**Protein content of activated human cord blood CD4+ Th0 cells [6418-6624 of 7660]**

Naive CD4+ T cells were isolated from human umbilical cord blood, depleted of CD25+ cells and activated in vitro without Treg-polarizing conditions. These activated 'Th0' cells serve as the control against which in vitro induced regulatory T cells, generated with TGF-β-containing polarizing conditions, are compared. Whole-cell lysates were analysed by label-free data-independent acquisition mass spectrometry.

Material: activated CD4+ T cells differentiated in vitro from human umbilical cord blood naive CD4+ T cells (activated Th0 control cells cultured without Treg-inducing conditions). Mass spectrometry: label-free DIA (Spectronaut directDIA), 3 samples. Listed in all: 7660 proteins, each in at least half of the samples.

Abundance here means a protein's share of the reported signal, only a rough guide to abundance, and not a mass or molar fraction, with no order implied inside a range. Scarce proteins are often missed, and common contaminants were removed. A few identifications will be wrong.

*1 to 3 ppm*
  A1BG Alpha-1B-glycoprotein
  ABCD2 ATP-binding cassette sub-family D member 2
  ACSM3 Acyl-coenzyme A synthetase ACSM3, mitochondrial
  AKT1 RAC-alpha serine/threonine-protein kinase
  APIP Methylthioribulose-1-phosphate dehydratase
  APOD Apolipoprotein D
  ARHGAP10 Rho GTPase-activating protein 10
  ASB3 Ankyrin repeat and SOCS box protein 3
  ASDURF ASNSD1 upstream open reading frame protein
  ASXL2 Putative Polycomb group protein ASXL2
  ATF1 Cyclic AMP-dependent transcription factor ATF-1
  ATG16L1 Autophagy-related protein 16-1
  ATG2B Autophagy-related protein 2 homolog B
  BATF Basic leucine zipper transcriptional factor ATF-like
  BATF3 Basic leucine zipper transcriptional factor ATF-like 3
  BCLAF3 BCLAF1 and THRAP3 family member 3
  BDP1 Transcription factor TFIIIB component B'' homolog
  BECN1 Beclin-1
  BNIP3L BCL2/adenovirus E1B 19 kDa protein-interacting protein 3-like
  BSDC1 BSD domain-containing protein 1
  BTBD9 BTB/POZ domain-containing protein 9
  BTRC F-box/WD repeat-containing protein 1A
  C1orf159 Uncharacterized protein C1orf159
  CARNMT1 Carnosine N-methyltransferase
  CCDC106 Coiled-coil domain-containing protein 106
  CCDC167 Coiled-coil domain-containing protein 167
  CCDC69 Coiled-coil domain-containing protein 69
  CCND3 G1/S-specific cyclin-D3
  CD59 CD59 glycoprotein
  CD8A T-cell surface glycoprotein CD8 alpha chain
  CD8B T-cell surface glycoprotein CD8 beta chain
  CDR2 Cerebellar degeneration-related protein 2
  CEBPG CCAAT/enhancer-binding protein gamma
  CEP95 Centrosomal protein of 95 kDa
  CISD3 CDGSH iron-sulfur domain-containing protein 3, mitochondrial
  CLDN1 Claudin-1
  CLN3 Battenin
  CMIP C-Maf-inducing protein
  CNOT6 CCR4-NOT transcription complex subunit 6
  CNOT8 CCR4-NOT transcription complex subunit 8
  COMMD7 COMM domain-containing protein 7
  CTC1 CST complex subunit CTC1
  CTDSPL CTD small phosphatase-like protein
  CTU2 Cytoplasmic tRNA 2-thiolation protein 2
  CYB5R4 Cytochrome b5 reductase 4
  DDAH2 Putative hydrolase DDAH2
  DENND1C DENN domain-containing protein 1C
  DENND4C DENN domain-containing protein 4C
  DIP2A Disco-interacting protein 2 homolog A
  DSTYK Dual serine/threonine and tyrosine protein kinase
  EDEM2 ER degradation-enhancing alpha-mannosidase-like protein 2
  EEF2K Eukaryotic elongation factor 2 kinase
  ELP6 Elongator complex protein 6
  EOGT EGF domain-specific O-linked N-acetylglucosamine transferase
  EPG5 Ectopic P granules protein 5 homolog
  EPM2AIP1 EPM2A-interacting protein 1
  ERCC5 DNA excision repair protein ERCC-5
  ERF ETS domain-containing transcription factor ERF
  ERI3 ERI1 exoribonuclease 3
  EYA3 Protein phosphatase EYA3
  F8A1 40-kDa huntingtin-associated protein
  FBXO11 F-box only protein 11
  FBXO5 F-box only protein 5
  FHIT Bis(5'-adenosyl)-triphosphatase
  FHL3 Four and a half LIM domains protein 3
  FN3KRP Ketosamine-3-kinase
  FOS Protein c-Fos
  FOXP4 Forkhead box protein P4
  GABPB1 GA-binding protein subunit beta-1
  GALNT11 Polypeptide N-acetylgalactosaminyltransferase 11
  GBP3 Guanylate-binding protein 3
  GEM GTP-binding protein GEM
  GIMAP7 GTPase IMAP family member 7
  GLTP Glycolipid transfer protein
  GNG5 Guanine nucleotide-binding protein G(I)/G(S)/G(O) subunit gamma-5
  GPAT2 Glycerol-3-phosphate acyltransferase 2, mitochondrial
  GRAMD1B Protein Aster-B
  GRAMD2B GRAM domain-containing protein 2B
  GSTM3 Glutathione S-transferase Mu 3
  GUCD1 Protein GUCD1
  HAUS6 HAUS augmin-like complex subunit 6
  HECA Headcase protein homolog
  HIVEP3 Transcription factor HIVEP3
  HUS1 Checkpoint protein HUS1
  IFIH1 Interferon-induced helicase C domain-containing protein 1
  IGF2BP1 Insulin-like growth factor 2 mRNA-binding protein 1
  IKZF5 Zinc finger protein Pegasus
  ING3 Inhibitor of growth protein 3
  ITGA2 Integrin alpha-2
  ITGAE Integrin alpha-E
  KATNA1 Katanin p60 ATPase-containing subunit A1
  KDM4B Lysine-specific demethylase 4B
  KDM4D Lysine-specific demethylase 4D
  KHDRBS3 KH domain-containing, RNA-binding, signal transduction-associated protein 3
  KIF3A Kinesin-like protein KIF3A
  KIF3B Kinesin-like protein KIF3B
  KIFAP3 Kinesin-associated protein 3
  LRATD2 Protein LRATD2
  LRG1 Leucine-rich alpha-2-glycoprotein
  LRRC8B Volume-regulated anion channel subunit LRRC8B
  LRSAM1 E3 ubiquitin-protein ligase LRSAM1
  MAP3K7 Mitogen-activated protein kinase kinase kinase 7
  MAP4K2 Mitogen-activated protein kinase kinase kinase kinase 2
  MAPK13 Mitogen-activated protein kinase 13
  MAPK8 Mitogen-activated protein kinase 8
  MCRIP1 Mapk-regulated corepressor-interacting protein 1
  MDP1 Magnesium-dependent phosphatase 1
  MEST Mesoderm-specific transcript homolog protein
  MPHOSPH9 M-phase phosphoprotein 9
  MTHFR Methylenetetrahydrofolate reductase (NADPH)
  MTMR6 Phosphatidylinositol-3,5-bisphosphate 3-phosphatase MTMR6
  MUS81 Structure-specific endonuclease subunit MUS81
  NAA20 N-alpha-acetyltransferase 20
  NELL2 Protein kinase C-binding protein NELL2
  NEXN Nexilin
  NF1 Neurofibromin
  NF2 Merlin
  NMT2 Glycylpeptide N-tetradecanoyltransferase 2
  NUB1 NEDD8 ultimate buster 1
  NUDCD3 NudC domain-containing protein 3
  PARVB Beta-parvin
  PDPK1 3-phosphoinositide-dependent protein kinase 1
  PEA15 Astrocytic phosphoprotein PEA-15
  PHF21A PHD finger protein 21A
  PHPT1 14 kDa phosphohistidine phosphatase
  PIK3R2 Phosphatidylinositol 3-kinase regulatory subunit beta
  PIKFYVE 1-phosphatidylinositol 3-phosphate 5-kinase
  PKP4 Plakophilin-4
  PLEKHA2 Pleckstrin homology domain-containing family A member 2
  PLXNC1 Plexin-C1
  PMS2 Mismatch repair endonuclease PMS2
  POLM DNA-directed DNA/RNA polymerase mu
  POLR2M DNA-directed RNA polymerase II subunit GRINL1A
  PPIP5K2 Inositol hexakisphosphate and diphosphoinositol-pentakisphosphate kinase 2
  PPP2R2D Serine/threonine-protein phosphatase 2A 55 kDa regulatory subunit B delta isoform
  PRDM15 PR domain zinc finger protein 15
  PREPL Prolyl endopeptidase-like
  PUDP Pseudouridine-5'-phosphatase
  RAB25 Ras-related protein Rab-25
  RAD54B DNA repair and recombination protein RAD54B
  RBL1 Retinoblastoma-like protein 1
  RCN3 Reticulocalbin-3
  RELB Transcription factor RelB
  RELT Tumor necrosis factor receptor superfamily member 19L
  REST RE1-silencing transcription factor
  RNASEH2A Ribonuclease H2 subunit A
  RNF10 E3 ubiquitin-protein ligase RNF10
  RPAP1 RNA polymerase II-associated protein 1
  RSRC1 Serine/Arginine-related protein 53
  SAAL1 Protein SAAL1
  SASS6 Spindle assembly abnormal protein 6 homolog
  SAV1 Protein salvador homolog 1
  SH2D2A SH2 domain-containing protein 2A
  SKA2 Spindle and kinetochore-associated protein 2
  SLC11A2 Natural resistance-associated macrophage protein 2
  SLC39A6 Zinc transporter ZIP6
  SLC41A1 Solute carrier family 41 member 1
  SLC52A2 Solute carrier family 52, riboflavin transporter, member 2
  SNX15 Sorting nexin-15
  SPG11 Spatacsin
  SRC Proto-oncogene tyrosine-protein kinase Src
  SRR Serine racemase
  STX2 Syntaxin-2
  SUOX Sulfite oxidase, mitochondrial
  SYNJ2 Synaptojanin-2
  TDRD7 Tudor domain-containing protein 7
  TEDC2 Tubulin epsilon and delta complex protein 2
  THADA tRNA (32-2'-O)-methyltransferase regulator THADA
  THAP12 52 kDa repressor of the inhibitor of the protein kinase
  TIGAR Fructose-2,6-bisphosphatase TIGAR
  TJAP1 Tight junction-associated protein 1
  TMEM134 Transmembrane protein 134
  TMEM164 Transmembrane protein 164
  TMEM238 Transmembrane protein 238
  TPCN2 Two pore channel protein 2
  TRAPPC13 Trafficking protein particle complex subunit 13
  TRAPPC14 Trafficking protein particle complex subunit 14
  TRAV19 T cell receptor alpha variable 19
  TRAV4 T cell receptor alpha variable 4
  TRIAP1 TP53-regulated inhibitor of apoptosis 1
  TSEN34 tRNA-splicing endonuclease subunit Sen34
  TYW5 tRNA wybutosine-synthesizing protein 5
  UAP1L1 UDP-N-acetylhexosamine pyrophosphorylase-like protein 1
  UBAP1 Ubiquitin-associated protein 1
  UBFD1 Ubiquitin domain-containing protein UBFD1
  UBXN8 UBX domain-containing protein 8
  VPS36 Vacuolar protein-sorting-associated protein 36
  VPS39 Vam6/Vps39-like protein
  WDR4 tRNA (guanine-N(7)-)-methyltransferase non-catalytic subunit WDR4
  WDR45B WD repeat domain phosphoinositide-interacting protein 3
  WDR7 WD repeat-containing protein 7
  XIRP1 Xin actin-binding repeat-containing protein 1
  ZBTB14 Zinc finger and BTB domain-containing protein 14
  ZCCHC10 Zinc finger CCHC domain-containing protein 10
  ZDHHC14 Palmitoyltransferase ZDHHC14
  ZFYVE19 Abscission/NoCut checkpoint regulator
  ZNF202 Zinc finger protein 202
  ZNF316 Zinc finger protein 316
  ZNF407 Zinc finger protein 407
  ZNF445 Zinc finger protein 445
  ZNF446 Zinc finger protein 446
  ZNF511 Zinc finger protein 511
  ZNF518A Zinc finger protein 518A
  ZNF616 Zinc finger protein 616
  ZNF655 Zinc finger protein 655
  ZNHIT6 Box C/D snoRNA protein 1
  ZNRF2 E3 ubiquitin-protein ligase ZNRF2